**Homo sapiens AGMAT Guanidino acid hydrolase, mitochondrial**

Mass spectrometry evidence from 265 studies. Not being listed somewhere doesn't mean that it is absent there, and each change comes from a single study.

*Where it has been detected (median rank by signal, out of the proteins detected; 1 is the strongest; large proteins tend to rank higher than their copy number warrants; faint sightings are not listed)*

  kidney tubules [rank 61 of 5000 (1 study)]
  kidney [rank 80 of 2700 (10 studies, middle half 59 to 150)]
  C3A cells [rank 96 of 3400 (1 study)]
  kidney cortex [rank 140 of 4600 (2 studies, 54 to 230)]
  kidney tubulointerstitium [rank 220 of 6800 (1 study)]
  jejunal enterocytes [rank 270 of 6200 (1 study)]
  hepatocytes [rank 250 of 3500 (7 studies, 170 to 430)]
  tubulointerstitium [rank 150 of 1300 (1 study)]
  jejunal mucosa [rank 350 of 6400 (1 study)]
  HepAD38 cells [rank 320 of 4400 (1 study)]
  VL-17A cells [rank 410 of 6100 (1 study)]
  hepatocyte spheroids [rank 330 of 3200 (3 studies, 240 to 450)]
  HepG2 cells [rank 460 of 6000 (20 studies, middle half 240 to 840)]
  liver spheroids [rank 390 of 3700 (2 studies)]
  primary hepatocytes [rank 450 of 4900 (3 studies, 410 to 630)]
  jejunum [rank 88 of 160 (1 study)]
  SW1463 cells [rank 710 of 8600 (1 study)]
  liver [rank 520 of 4700 (20 studies, middle half 350 to 720)]
  NCI-H292 cells [rank 650 of 6000 (1 study)]
  small intestine epithelium [rank 270 of 890 (1 study)]
  Huh7 cells (Homo sapiens with Severe acute respiratory syndrome coronavirus 2) [rank 740 of 5900 (2 studies, 640 to 850)]
  liver metastasis [rank 830 of 7000 (1 study)]
  intestine [rank 490 of 2400 (2 studies, 410 to 580)]
  Huh-7 Lunet cells [rank 550 of 2700 (1 study)]
  glomerulus [rank 620 of 2900 (2 studies, 120 to 1100)]
  Huh7 cells [rank 1100 of 7400 (9 studies, middle half 830 to 1300)]
  glomeruli [rank 780 of 4000 (2 studies, 350 to 1200)]
  Hep3B2.1-7 cells [rank 1000 of 6600 (1 study)]
  Caco-2 cells [rank 910 of 4900 (6 studies, 420 to 2500)]
  type 2 skeletal muscle fibers [rank 580 of 1900 (1 study)]
  induced hepatocytes [rank 1000 of 5900 (1 study)]
  Huh7 cells (Homo sapiens with MERS coronavirus) [rank 1100 of 6900 (1 study)]
  1411H cells [rank 640 of 2100 (1 study)]
  choroid plexus organoids [rank 1100 of 6300 (1 study)]
  Huh7 cells (Homo sapiens with SARS coronavirus) [rank 1200 of 6500 (1 study)]
  colon goblet cells [rank 1200 of 6800 (1 study)]
  type 1 skeletal muscle fibers [rank 740 of 1900 (1 study)]
  colorectal adenoma [rank 1300 of 5200 (2 studies, 1100 to 1400)]
  intestinal organoid monolayers (Homo sapiens with microbial community) [rank 1400 of 6300 (1 study)]
  Caco-2 cells (Homo sapiens with Severe acute respiratory syndrome coronavirus 2) [rank 1300 of 5100 (4 studies, 1100 to 2500)]
  Huh1 cells [rank 1400 of 5900 (2 studies, 970 to 1900)]
  bile duct [rank 1300 of 4600 (1 study)]
  hepatocyte-like cells [rank 1100 of 3300 (1 study)]
  hepatic progenitor cells [rank 1100 of 3400 (1 study)]
  NUGC cells [rank 990 of 2200 (1 study)]
  liver microtissues [rank 770 of 1300 (1 study)]
  KG-1a cells [rank 1700 of 6000 (1 study)]
  KM12C cells [rank 1800 of 6800 (1 study)]
  duodenum [rank 840 of 1500 (1 study)]
  RPMI-8226 cells [rank 1800 of 6200 (2 studies, 1500 to 2100)]
  transplanted colon organoids [rank 1600 of 4700 (1 study)]
  JJN-3 cells [rank 2100 of 8400 (1 study)]
  skeletal muscle [rank 1200 of 2800 (8 studies, middle half 900 to 1400)]
  gastric cancer cell lines [rank 2100 of 7500 (1 study)]
  LS180 cells [rank 2500 of 11000 (1 study)]
  colon organoids [rank 2100 of 7500 (1 study)]
  HT-29 cells [rank 2000 of 6800 (5 studies, 630 to 3600)]
  rectal cancer [rank 1500 of 4000 (1 study)]
  AsPC-1 cells [rank 1800 of 5300 (2 studies, 1200 to 2300)]
  ileum [rank 1500 of 3500 (1 study)]
  MKN cells [rank 1200 of 2200 (1 study)]
  NUGC-4 cells [rank 1200 of 2300 (1 study)]
  KM12SM cells [rank 2000 of 6700 (1 study)]
  HepaRG cells [rank 1200 of 2200 (3 studies, 1100 to 1300)]
  SW620 cells [rank 2100 of 6700 (4 studies, 1600 to 3000)]
  LS1034 cells [rank 2300 of 7900 (1 study)]
  colon mucosa [rank 1600 of 3700 (4 studies, 1400 to 2900)]
  skeletal muscle fibers [rank 1300 of 2300 (2 studies)]
  terminal ileum [rank 1100 of 1500 (1 study)]
  CD4+ T cells [rank 2500 of 7700 (1 study)]
  cervical squamous cell carcinoma cells [rank 2300 of 6300 (1 study)]
  colorectal tumor [rank 2100 of 5100 (4 studies, 1500 to 2100)]
  LP-1 cells [rank 2600 of 8100 (1 study)]
  RKO cells [rank 2400 of 7000 (5 studies, 2000 to 2800)]
  bone marrow plasma cells [rank 1600 of 2800 (1 study)]
  jejunal enteroids [rank 2500 of 6700 (1 study)]
  MM.1S cells [rank 2400 of 5600 (8 studies, middle half 1600 to 3400)]
  colon [rank 2100 of 4300 (4 studies, 1400 to 2800)]
  ascending colon [rank 1600 of 2300 (1 study)]
  patient-derived tumoroids [rank 2700 of 6600 (1 study)]
  A549-ACE2 cells (Homo sapiens with Severe acute respiratory syndrome coronavirus 2) [rank 2600 of 6000 (2 studies, 2300 to 2900)]
  A549 cells [rank 2700 of 6500 (15 studies, middle half 2600 to 4700)]
  metastatic pancreatic ductal adenocarcinoma tumor [rank 2800 of 7000 (1 study)]
  SCaBER cells [rank 2500 of 5400 (1 study)]
  kidney organoids [rank 2200 of 4200 (1 study)]
  A549-ACE2 cells [rank 2700 of 6000 (2 studies, 2300 to 3000)]
  ME-1 cells [rank 2600 of 5800 (1 study)]
  MDA-MB-468 cells [rank 3700 of 11000 (1 study)]
  LS174T cells [rank 2400 of 4700 (2 studies, 1500 to 3300)]
  colorectal cancer organoids [rank 2800 of 6200 (1 study)]
  LM3 cells [rank 2700 of 5300 (1 study)]
  naive T cells [rank 2700 of 5400 (1 study)]
  stem cell-derived islets [rank 2500 of 4700 (1 study)]
  THP-1 cells [rank 2900 of 6100 (5 studies, 1700 to 3800)]
  MEG-01 cells [rank 3200 of 7400 (1 study)]
  THP-1 cells (Homo sapiens with Semliki Forest virus) [rank 2700 of 4900 (1 study)]
  A549-ACE2 cells (Homo sapiens with Severe acute respiratory syndrome-related coronavirus) [rank 2900 of 5700 (1 study)]
  SET-2 cells [rank 3000 of 5900 (1 study)]
  Kasumi-1 cells [rank 2600 of 4500 (3 studies, 2400 to 2700)]
  SW480 cells [rank 3600 of 8200 (4 studies, 3300 to 5500)]
  BLM cells [rank 3500 of 7700 (1 study)]
  GP2d cells [rank 3200 of 6200 (1 study)]
  A431 cells [rank 3700 of 8000 (2 studies, 2600 to 4700)]
  MM6 cells [rank 3200 of 5900 (1 study)]
  H441 cells [rank 3600 of 7700 (2 studies, 3400 to 3900)]
  OVCAR-3 cells [rank 3200 of 6000 (2 studies, 1400 to 5100)]
  soleus muscle [rank 2500 of 3600 (1 study)]
  MIA PaCa-2 cells [rank 3900 of 8600 (1 study)]
  22Rv1 cells [rank 3000 of 5100 (1 study)]
  A549 cells (Homo sapiens with Influenza A virus) [rank 3900 of 8600 (3 studies, 3100 to 4800)]
  HEL92.1.7 cells [rank 3200 of 5800 (1 study)]
  occipital artery [rank 2800 of 4200 (1 study)]
  endometrium [rank 2700 of 4000 (1 study)]
  HMy2.C1R cells [rank 3900 of 7700 (1 study)]
  SNU-423 cells [rank 3600 of 6600 (1 study)]
  OCI-AML2 cells [rank 3500 of 6100 (1 study)]
  ovarian tumor [rank 3600 of 6400 (1 study)]
  cultured cancer cells [rank 4100 of 8300 (1 study)]
  pancreas [rank 3600 of 6200 (1 study)]
  A549 cells (Homo sapiens with Simian adenovirus Y25 with Severe acute respiratory syndrome coronavirus 2) [rank 3600 of 6400 (1 study)]
  OE33 cells [rank 3400 of 5500 (1 study)]
  memory T cells [rank 3400 of 5500 (1 study)]
  Calu-3 cells (Homo sapiens with Severe acute respiratory syndrome coronavirus 2) [rank 4000 of 7500 (2 studies, 3000 to 4900)]
  Calu-3 cells [rank 4000 of 7400 (2 studies, 3000 to 4900)]
  MCF-7 cells [rank 4000 of 7300 (12 studies, middle half 3400 to 4300)]
  OCI-AML5 cells [rank 3600 of 5900 (1 study)]
  KG-1 cells [rank 3700 of 6000 (1 study)]
  KYSE-270 cells [rank 4300 of 8300 (1 study)]
  THP-1 macrophages [rank 3400 of 4900 (1 study)]
  embryoid bodies [rank 4800 of 9500 (1 study)]
  A549-hACE2 cells (Homo sapiens with Severe acute respiratory syndrome coronavirus 2) [rank 4100 of 6700 (1 study)]
  Mono-Mac-6 cells [rank 3900 of 6000 (1 study)]
  A549-hACE2 cells [rank 4200 of 6700 (1 study)]
  embryonic stem cells [rank 4300 of 6900 (1 study)]
  SU.86.86 cells [rank 4600 of 7900 (1 study)]
  iPSC-derived cardiomyocytes [rank 4800 of 8600 (2 studies, 4000 to 5600)]
  HEK293T cells [rank 4500 of 7500 (2 studies, 4400 to 4700)]
  enteroids [rank 4200 of 6300 (1 study)]
  MV4-11 cells [rank 4500 of 7400 (3 studies, 3200 to 5000)]
  MOLM-13 cells [rank 4600 of 7600 (2 studies, 3300 to 5900)]
  OECM-1 cells [rank 4300 of 6700 (1 study)]
  proximal tubular epithelial cells [rank 4300 of 6400 (1 study)]
  DLD-1 cells [rank 5200 of 9300 (2 studies, 4400 to 6100)]
  induced pluripotent stem cells [rank 4800 of 7800 (9 studies, middle half 3900 to 5200)]
  MDA-MB-231 cells [rank 5600 of 9500 (2 studies, 5600 to 5700)]
  leukemic stem/progenitor cells [rank 5300 of 7800 (1 study)]
  NCI-H929 cells [rank 5600 of 8500 (1 study)]
  HEK293 cells [rank 6400 of 9300 (2 studies, 5300 to 7600)]

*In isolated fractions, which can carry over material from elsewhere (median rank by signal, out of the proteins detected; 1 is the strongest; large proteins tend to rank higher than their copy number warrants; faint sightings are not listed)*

  liver, RIPA-insoluble fraction [rank 13 of 1600 (1 study)]
  liver, low-speed pellet [rank 220 of 3600 (1 study)]
  HepG2 cells, mitochondria [rank 150 of 1700 (1 study)]
  glomerulus, cellular fraction [rank 300 of 2300 (1 study)]
  liver, microsomes [rank 390 of 3800 (1 study)]
  HepG2 cells, culture medium [rank 220 of 1100 (1 study)]
  kidney tubulointerstitium, cellular fraction [rank 410 of 2000 (1 study)]
  LS1034 cells, culture medium [rank 1600 of 5700 (1 study)]

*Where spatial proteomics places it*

  mitochondrion [NCI-H2009 cells, THP-1 cells, A549 cells]

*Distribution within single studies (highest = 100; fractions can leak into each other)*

  stomach cancer cell lines 100, biliary tract cancer cell lines 69, liver cancer cell lines 64, large intestine cancer cell lines 61, down to soft tissue cancer cell lines 10
  HCC1569 cells 100, MCF7 cells 87, LCC2 cells 76, HCC1937 cells 63, down to SK-BR-3 cells 23
  MCF7 cells 100, HCC38 cells 96, CAL-51 cells 34, HCC1419 cells 33, down to MDA-MB-157 cells 18
  HCC2157 cells 100, HCC1937 cells 99, MDA-MB-453 cells 81, MDA-MB-231 cells 59, down to HCC1599 cells 34
  hepatocytes 100, Kupffer cells 7, hepatic stellate cells 1
  HT-29 cells 100, RKO cells 76, induced pluripotent stem cells 31
  KG-1a cells 100, MOLM-13 cells 45, ME-1 cells 43, Kasumi-1 cells 42, down to NB4 cells 13
  NALM-16 cells 100, CCRF-SB cells 70, LC4-1 cells 69, COG-LL-356h cells 68, down to Jurkat cells 2
  NUGC cells 100, MKN cells 69
  HepG2 cells 100, Hep3B cells 44, HuH-1 cells 42, HuH-6 cells 33, down to SNU-182 cells 1
  BLM cells 100, MCF7 cells 75, A431 cells 53, NCI-H1975 cells 22, down to LPS141 cells 15
  AsPC-1 cells 100, HPAC cells 11, PANC-1 cells 3, Panc 10.05 cells 1
  HepG2 cells 100, Hep3B cells 44, HuH-1 cells 42, Huh-6 cells 33, down to PH5CH-LTm cells 1
  MOLM-16 cells 100, NOMO-1 cells 27

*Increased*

  human A549 cells | PR8 virus with NS1 F103/M106 infection vs mock | 1.7-fold (n=6)
  differentiated epithelial cells of human colon organoids grown in vitro vs stem cells of human colon organoids grown in vitro | differentiated cells vs stem cells | 1.6-fold (n=3)
  human HT-29 colorectal adenocarcinoma cells | 50 µM mitragynine (24 h) vs DMSO vehicle | 1.7-fold (n=5)
  induced hepatocytes differentiated from human iPSCs in culture vs human induced pluripotent stem cells | induced hepatocytes vs iPSCs, both control | 6.8-fold (n=5)
  human induced pluripotent stem cells 201B7 vs human dermal fibroblasts HDF1388 in culture | iPSC 201B7 vs parental dermal fibroblasts | 3.2-fold (n=3)
  human Ff-I01 iPSCs differentiated into hepatocyte-like cells in 2D culture | day 11 of differentiation vs day 0 iPSCs | 2.3-fold (n=3)
  human Ff-I01 iPSCs differentiated into hepatocyte-like cells in 2D culture | day 13 of differentiation vs day 0 iPSCs | 7.7-fold (n=3)
  human Ff-I01 iPSCs differentiated into hepatocyte-like cells in 2D culture | day 17 of differentiation vs day 0 iPSCs | 19-fold (n=2)
  human Ff-I01 iPSCs differentiated into hepatocyte-like cells in 2D culture | day 21 of differentiation vs day 0 iPSCs | 14-fold (n=3)
  human jejunal enteroids derived from adult stem cells | basal-out suspension culture vs Matrigel culture, both in differentiation medium for 6 days | 6.3-fold (n=4)
  human jejunal enteroids derived from adult stem cells | apical-out suspension culture vs Matrigel culture, both in differentiation medium for 6 days | 6.6-fold (n=4)
  fresh-frozen tumour tissue from patients with liver or bile duct cancers | hepatocellular carcinoma vs intrahepatic cholangiocarcinoma on normal liver | 6.7-fold (n=6)
  human MDA-MB-231 triple-negative breast cancer cells | radioresistant vs parental (radiosensitive) | 5.2-fold (n=3)
  human MM.1S multiple myeloma cells | E14 (1 µM, 18 h) vs DMSO | 1.9-fold (n=4)
  human OCI-Ly18 diffuse large B cell lymphoma cells | DOT1L inhibitor plus EZH2 inhibitor vs DMSO | 1.6-fold (n=4)
  human PaTu-8902 pancreatic cancer cells | 500 nM brequinar (7 days) vs DMSO | 2-fold (n=3)
  human PaTu-8902 pancreatic cancer cells | 5 uM brequinar (7 days) vs DMSO | 2-fold (n=3)
  human SH-SY5Y neuroblastoma cells | differentiation for 10 days vs undifferentiated, wild type | 2.1-fold (n=3)

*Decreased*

  ascending colon biopsies from pediatric patients | ulcerative colitis affected area vs control | 3.1-fold (n=30)
  primary B cells isolated from human peripheral blood and cultured | EBV infection (4 days) vs uninfected | 1.6-fold (n=3)
  primary B cells isolated from human peripheral blood and cultured | EBV infection (7 days) vs uninfected | 1.8-fold (n=3)
  primary B cells isolated from human peripheral blood and cultured | EBV infection (14 days) vs uninfected | 2.1-fold (n=3)
  primary B cells isolated from human peripheral blood and cultured | EBV infection (28 days) vs uninfected | 2.2-fold (n=3)
  human C3A hepatocellular carcinoma cells | 3D culture vs 2D culture | 1.5-fold (n=3)
  embryoid bodies differentiated from human HS980 embryonic stem cells vs human HS980 embryonic stem cells | embryoid body differentiation vs undifferentiated stem cells | 1.6-fold (n=3)
  differentiated human HepaRG hepatocyte-like cells | high-dose deoxynivalenol vs DMSO vehicle | 2-fold (n=4)
  hepatic progenitor cells (day 9 of differentiation) derived from human embryonic stem cells | HNF4A DNA-binding domain deletion vs wild type, at day 9 | quantified only in Day 9 WT (n=4)
  hepatic progenitor cells (day 9 of differentiation) derived from human embryonic stem cells | HNF4A SUMO consensus motif mutant (K365R, D367A) vs wild type, at day 9 | 2.2-fold (n=4)
  immature hepatocytes (day 16 of differentiation) derived from human embryonic stem cells | HNF4A DNA-binding domain deletion vs wild type, at day 16 | quantified only in Day 16 WT (n=4)
  ileal biopsies from patients with Crohn's disease | ulcer edge vs paired non-involved tissue | 1.7-fold (n=8)
  H9 human embryonic stem cells differentiating into induced neurons by NGN2 induction | day 1 vs day 0 of neuronal differentiation | 1.6-fold (n=2)
  H9 human embryonic stem cells differentiating into induced neurons by NGN2 induction | day 2 vs day 0 of neuronal differentiation | 3-fold (n=2)
  H9 human embryonic stem cells differentiating into induced neurons by NGN2 induction | day 4 vs day 0 of neuronal differentiation | 4.7-fold (n=2)
  H9 human embryonic stem cells differentiating into induced neurons by NGN2 induction | day 6 vs day 0 of neuronal differentiation | 7.6-fold (n=2); this study has 3 more such comparisons
  human iPSC-derived cells carrying doxycycline-inducible NGN2, cultured feeder-free | day 14 of neuronal induction vs undifferentiated iPSCs | 2.9-fold (n=3)
  intestinal biopsies (ileum or colon) from newly diagnosed, treatment-naive patients and healthy controls | Crohn's disease vs healthy control | 3.5-fold (n=67)
  human iPSC-derived cardiomyocytes | day 60 vs day 5 of maturation, wild type | quantified only in WT day 5 (n=3)
  human iPSC-derived endothelial cells vs human induced pluripotent stem cells | iPSC-derived endothelial cells (day 21) vs undifferentiated iPSCs | quantified only in iPSC (n=3)
  human induced pluripotent stem cells differentiated into keratinocytes in culture | day 17 of differentiation vs day 0 | quantified only in Day 0 (n=5)
  human Ff-I01 iPSCs differentiated into hepatocyte-like cells in 2D culture | day 4 of differentiation vs day 0 iPSCs | 2.2-fold (n=2)
  human Ff-I01 iPSCs differentiated into hepatocyte-like cells in 2D culture | day 7 of differentiation vs day 0 iPSCs | 1.6-fold (n=3)
  adjacent non-tumour kidney tissue from patients with chromophobe renal cell carcinoma | chromophobe renal cell carcinoma tumour vs adjacent healthy kidney tissue | quantified only in healthy kidney (n=10)
  formalin-fixed paraffin-embedded kidney explant tissue from humans | diabetic kidney disease vs non-diseased kidney | 2-fold (n=5)
  kidney organoids differentiated from human induced pluripotent stem cells | day 34 vs day 22 of differentiation | 5.4-fold (n=3)
  liver tissue from patients with hepatocellular carcinoma | hepatocellular carcinoma tumor vs adjacent non-tumor tissue | 3.1-fold (n=124)
  formalin-fixed paraffin-embedded liver tissue from patients with hepatocellular carcinoma | lymphocyte-rich hepatocellular carcinoma vs adjacent normal tissue | 2.2-fold (n=13)
  RIPA-insoluble protein fraction of human liver tissue | severe alcohol-related hepatitis vs healthy liver | 4.8-fold (n=11)
  early-stage non-small cell lung cancer tumours | squamous cell carcinoma vs adenocarcinoma | 1.4-fold (n=32)
  human MCF7 breast cancer cells | STARD7 shRNA knockdown vs control shRNA | 1.7-fold (n=3)

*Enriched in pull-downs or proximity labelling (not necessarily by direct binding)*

  GFP-Trap pull-downs from human HEK293 cells overexpressing EGFP-tagged constructs | EGFP-MAST1 truncation mast27 pull-down vs EGFP alone | quantified only in MAST1 trunc 27 (n=3)
  GFP-Trap pull-downs from human HEK293 cells overexpressing EGFP-tagged constructs | EGFP-MAST1 truncation mast116 pull-down vs EGFP alone | quantified only in MAST1 trunc 116 (n=3)
  GFP-Trap pull-downs from human HEK293 cells overexpressing EGFP-tagged constructs | EGFP-MAST1 truncation mast168 pull-down vs EGFP alone | quantified only in MAST1 trunc 168 (n=3)

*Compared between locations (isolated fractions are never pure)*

  Homo sapiens CD4+ T cells | membrane/organelle fraction vs cytosol, resting cells | 4.3-fold higher (n=3)
  conditioned medium of human DiFi colorectal cancer cells | exomeres vs extracellular vesicle pellet, 3D culture | 4.6-fold higher (n=3)
  Homo sapiens | hepatic stellate cells vs hepatocytes | 900-fold lower (n=3)
  Homo sapiens | HepG2 cells vs PH5CH hepatocytes | 110-fold higher (n=3)
  Homo sapiens | HT-29 cells vs iPSCs | 3.3-fold higher (n=3)
  Homo sapiens | Huh-7 Lunet hepatoma cells vs HEK293 cells | quantified only in Huh-7 Lunet (n=4)
  Homo sapiens | HUVECs vs iPSCs | quantified only in iPSC (n=3)
  Homo sapiens | liver sinusoidal endothelial cells vs hepatocytes | quantified only in Hepatocytes (n=3)
  Homo sapiens | RKO cells vs iPSCs | 2.5-fold higher (n=3)